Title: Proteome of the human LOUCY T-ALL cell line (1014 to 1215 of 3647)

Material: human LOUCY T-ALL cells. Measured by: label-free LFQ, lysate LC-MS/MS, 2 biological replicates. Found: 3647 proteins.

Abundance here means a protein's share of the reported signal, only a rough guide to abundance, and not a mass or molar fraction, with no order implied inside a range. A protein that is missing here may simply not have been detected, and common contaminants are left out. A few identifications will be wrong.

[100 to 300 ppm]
* ABHD10 – Palmitoyl-protein thioesterase ABHD10, mitochondrial
* ACAA2 – 3-ketoacyl-CoA thiolase, mitochondrial
* ACP1 – Low molecular weight phosphotyrosine protein phosphatase
* ADAM10 – Disintegrin and metalloproteinase domain-containing protein 10
* AHCYL1 – S-adenosylhomocysteine hydrolase-like protein 1
* AK2 – Adenylate kinase 2, mitochondrial
* ALDH7A1 – Alpha-aminoadipic semialdehyde dehydrogenase
* AP1B1 – AP-1 complex subunit beta-1
* ARHGAP1 – Rho GTPase-activating protein 1
* ARHGEF1 – Rho guanine nucleotide exchange factor 1
* ATAD2 – ATPase family AAA domain-containing protein 2
* ATP1B3 – Sodium/potassium-transporting ATPase subunit beta-3
* ATP2B4 – Plasma membrane calcium-transporting ATPase 4
* BAG6 – Large proline-rich protein BAG6
* BAZ1B – Tyrosine-protein kinase BAZ1B
* BCAP31 – B-cell receptor-associated protein 31
* BCLAF1 – Bcl-2-associated transcription factor 1
* BID – BH3-interacting domain death agonist
* BLVRA – Biliverdin reductase A
* BZW1 – eIF5-mimic protein 2
* CASP3 – Caspase-3
* CD47 – Leukocyte surface antigen CD47
* CD59 – CD59 glycoprotein
* CDK2 – Cyclin-dependent kinase 2
* CIRBP – Cold-inducible RNA-binding protein
* COPS3 – COP9 signalosome complex subunit 3
* COX6B1 – Cytochrome c oxidase subunit 6B1
* CSTB – Cystatin-B
* CTNNBL1 – Beta-catenin-like protein 1
* CYB5B – Cytochrome b5 type B
* CYB5R3 – NADH-cytochrome b5 reductase 3
* DCTPP1 – dCTP pyrophosphatase 1
* DDX23 – Probable ATP-dependent RNA helicase DDX23
* DNAJB1 – DnaJ homolog subfamily B member 1
* DNAJB11 – DnaJ homolog subfamily B member 11
* DNAJC7 – DnaJ homolog subfamily C member 7
* DNAJC8 – DnaJ homolog subfamily C member 8
* DNM2 – Dynamin-2
* DYNLRB1/DYNLRB2 – Dynein light chain roadblock-type 1
* ECHS1 – Enoyl-CoA hydratase, mitochondrial
* EIF1AY – Eukaryotic translation initiation factor 1A, Y-chromosomal
* ELF1/ELF4 – ETS-related transcription factor Elf-1
* ELOB – Elongin-B
* EPB41 – Protein 4.1
* ETFB – Electron transfer flavoprotein subunit beta
* EZR – Ezrin
* FDFT1 – Squalene synthase
* FLII – Protein flightless-1 homolog
* GBE1 – 1,4-alpha-glucan-branching enzyme
* GDI1 – Rab GDP dissociation inhibitor alpha
* GNAI3/GNAO1/GNAT1/… – Guanine nucleotide-binding protein G(i) subunit alpha-3
* GRPEL1 – GrpE protein homolog 1, mitochondrial
* GSTK1 – Glutathione S-transferase kappa 1
* H1-3 – Histone H1.3
* HK2/HK3/HKDC1 – Hexokinase-2
* HLA-B – HLA class I histocompatibility antigen, B alpha chain
* IDH3A – Isocitrate dehydrogenase [NAD] subunit alpha, mitochondrial
* INPP5D/CLNK – Phosphatidylinositol 3,4,5-trisphosphate 5-phosphatase 1
* ITGA4 – Integrin alpha-4
* ITGA6 – Integrin alpha-6
* KLC1 – Kinesin light chain 1
* LAMP2 – Lysosome-associated membrane glycoprotein 2
* LANCL1 – Glutathione S-transferase LANCL1
* LBR – Delta(14)-sterol reductase LBR
* LCP2 – Lymphocyte cytosolic protein 2
* LEF1/TCF7L2 – Lymphoid enhancer-binding factor 1
* LSM6 – U6 snRNA-associated Sm-like protein LSm6
* LSM8 – U6 snRNA-associated Sm-like protein LSm8
* LYAR – Cell growth-regulating nucleolar protein
* LYN/HCK – Tyrosine-protein kinase Lyn
* MAPRE2 – Microtubule-associated protein RP/EB family member 2
* MBNL1 – Muscleblind-like protein 1
* MOB1A – MOB kinase activator 1A
* MPST – 3-mercaptopyruvate sulfurtransferase
* NAE1 – NEDD8-activating enzyme E1 regulatory subunit
* NAPRT – Nicotinate phosphoribosyltransferase
* NCAPG – Condensin complex subunit 3
* NDUFS1 – NADH-ubiquinone oxidoreductase 75 kDa subunit, mitochondrial
* NEDD4 – E3 ubiquitin-protein ligase NEDD4
* NSF – Vesicle-fusing ATPase
* NUP205 – Nuclear pore complex protein Nup205
* NUP98 – Nuclear pore complex protein Nup98-Nup96
* OGT – UDP-N-acetylglucosamine--peptide N-acetylglucosaminyltransferase 110 kDa subunit
* PAFAH1B2 – Platelet-activating factor acetylhydrolase IB subunit alpha2
* PDCD10 – Programmed cell death protein 10
* PDCD6 – Programmed cell death protein 6
* PLEC – Plectin
* PLRG1 – Pleiotropic regulator 1
* PML – Protein PML
* PNPT1 – Polyribonucleotide nucleotidyltransferase 1, mitochondrial
* PPIF – Peptidyl-prolyl cis-trans isomerase F, mitochondrial
* PPIL1 – Peptidyl-prolyl cis-trans isomerase-like 1
* PPP1CB – Serine/threonine-protein phosphatase PP1-beta catalytic subunit
* PPP2R2A/PPP2R2C/PPP2R2B – Serine/threonine-protein phosphatase 2A 55 kDa regulatory subunit B alpha isoform
* PRKRA – Interferon-inducible double-stranded RNA-dependent protein kinase activator A
* PRPF4 – U4/U6 small nuclear ribonucleoprotein Prp4
* PRPF6 – Pre-mRNA-processing factor 6
* PRPS1 – Ribose-phosphate pyrophosphokinase 1
* PRRC2C – Protein PRRC2C
* PSMB7 – Proteasome subunit beta type-7
* QDPR – Dihydropteridine reductase
* RAB21 – Ras-related protein Rab-21
* RAB27A – Ras-related protein Rab-27A
* RAB2A – Ras-related protein Rab-2A
* RAD21/RAD21L1 – Double-strand-break repair protein rad21 homolog
* RCN1 – Reticulocalbin-1
* RFC3 – Replication factor C subunit 3
* RFC4 – Replication factor C subunit 4
* RPIA – Ribose-5-phosphate isomerase
* RPS29 – Small ribosomal subunit protein uS14
* RPS6KA3/RPS6KA6/MAST3/… – Ribosomal protein S6 kinase alpha-3
* RRBP1/NIN – Ribosome-binding protein 1
* RRM2/RRM2B – Ribonucleoside-diphosphate reductase subunit M2
* S100A6 – Protein S100-A6
* SACM1L – Phosphatidylinositol-3-phosphatase SAC1
* SDHA – Succinate dehydrogenase [ubiquinone] flavoprotein subunit, mitochondrial
* SEC24C – Protein transport protein Sec24C
* SEPTIN11 – Septin-11
* SERPINH1 – Serpin H1
* SF3B6 – Splicing factor 3B subunit 6
* SH3BP1 – SH3 domain-binding protein 1
* SLC44A1 – Choline transporter-like protein 1
* SMAP – Small acidic protein
* SMS – Spermine synthase
* SRM – Spermidine synthase
* STAG2/STAG3 – Cohesin subunit SA-2
* STAT5A – Signal transducer and activator of transcription 5A
* STOML2 – Stomatin-like protein 2, mitochondrial
* SUCLA2 – Succinate--CoA ligase [ADP-forming] subunit beta, mitochondrial
* SUPT6H – Transcription elongation factor SPT6
* TAF15 – TATA-binding protein-associated factor 2N
* TESC – Calcineurin B homologous protein 3
* TFAM – Transcription factor A, mitochondrial
* TFG – Protein TFG
* THYN1 – Thymocyte nuclear protein 1
* TKFC – Triokinase/FMN cyclase
* TSNAX – Translin-associated protein X
* UBE2M – NEDD8-conjugating enzyme Ubc12
* UCHL3 – Ubiquitin carboxyl-terminal hydrolase isozyme L3
* UFC1 – Ubiquitin-fold modifier-conjugating enzyme 1
* VAPA – Vesicle-associated membrane protein-associated protein A
* VPS13C – Intermembrane lipid transfer protein VPS13C
* WDR12 – Ribosome biogenesis protein WDR12
* WDR77 – Methylosome protein WDR77
* WDR82 – WD repeat-containing protein 82
* XPO5 – Exportin-5
* YTHDF2 – YTH domain-containing family protein 2
* ZFR – Zinc finger RNA-binding protein

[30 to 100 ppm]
* ADNP – Activity-dependent neuroprotector homeobox protein
* AIMP2 – Aminoacyl tRNA synthase complex-interacting multifunctional protein 2
* APPL1 – DCC-interacting protein 13-alpha
* APRT – Adenine phosphoribosyltransferase
* ATL3 – Atlastin-3
* ATP5PD – ATP synthase peripheral stalk subunit d, mitochondrial
* BPNT1 – 3'(2'),5'-bisphosphate nucleotidase 1
* CHCHD3 – MICOS complex subunit MIC19
* CNBP – CCHC-type zinc finger nucleic acid binding protein
* COPZ1 – Coatomer subunit zeta-1
* COX6C – Cytochrome c oxidase subunit 6C
* ERGIC1 – Endoplasmic reticulum-Golgi intermediate compartment protein 1
* FIP1L1 – Pre-mRNA 3'-end-processing factor FIP1
* GAR1 – H/ACA ribonucleoprotein complex subunit 1
* GGCT – Gamma-glutamylcyclotransferase
* GNG2 – Guanine nucleotide-binding protein G(I)/G(S)/G(O) subunit gamma-2
* GPX4 – Phospholipid hydroperoxide glutathione peroxidase GPX4
* HINT2 – Adenosine 5'-monophosphoramidase HINT2
* HMGN5 – High mobility group nucleosome-binding domain-containing protein 5
* HNRNPH2 – Heterogeneous nuclear ribonucleoprotein H2
* HSPBP1 – Hsp70-binding protein 1
* HTATSF1 – 17S U2 SnRNP complex component HTATSF1
* IARS2 – Isoleucine--tRNA ligase, mitochondrial
* IGLL1 – Immunoglobulin lambda-like polypeptide 1
* LUC7L3 – Luc7-like protein 3
* MYG1 – MYG1 exonuclease
* MYO1B/MYO1A – Unconventional myosin-Ib
* NANS – N-acetylneuraminate-9-phosphate synthase
* NAT10 – RNA cytidine acetyltransferase
* NDUFAB1 – Acyl carrier protein, mitochondrial
* NUP54 – Nucleoporin p54
* OSBP/OSBP2 – Oxysterol-binding protein 1
* PCNP – PEST proteolytic signal-containing nuclear protein
* PDLIM5 – PDZ and LIM domain protein 5
* PGAM5 – Serine/threonine-protein phosphatase PGAM5, mitochondrial
* PPA2 – Inorganic pyrophosphatase 2, mitochondrial
* PRP4K – Serine/threonine-protein kinase PRP4 homolog
* PRPF31 – U4/U6 small nuclear ribonucleoprotein Prp31
* PSMB5 – Proteasome subunit beta type-5
* PSMB9 – Proteasome subunit beta type-9
* RCN2 – Reticulocalbin-2
* RPL28 – Large ribosomal subunit protein eL28
* SCCPDH – Saccharopine dehydrogenase-like oxidoreductase
* SFXN1 – Sideroflexin-1
* SKIC8 – Superkiller complex protein 8
* SRP68 – Signal recognition particle subunit SRP68
* SRRM1 – Serine/arginine repetitive matrix protein 1
* SYK – Tyrosine-protein kinase SYK
* TXNDC17 – Thioredoxin domain-containing protein 17
* UBE2O – (E3-independent) E2 ubiquitin-conjugating enzyme
* UBQLN4 – Ubiquilin-4
* USP10 – Ubiquitin carboxyl-terminal hydrolase 10
* VAV1 – Proto-oncogene vav
* WDR5 – WD repeat-containing protein 5